# Macaca fascicularis HNRNPAB Heterogeneous nuclear ribonucleoprotein A/B

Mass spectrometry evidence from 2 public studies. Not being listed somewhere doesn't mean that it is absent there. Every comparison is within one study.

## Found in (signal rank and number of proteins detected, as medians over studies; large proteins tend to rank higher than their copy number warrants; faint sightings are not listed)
* liver | #2300 of 4300 (1 study)
* cerebral cortex | #2800 of 5300 (1 study)
* spinal cord | #3400 of 5200 (1 study)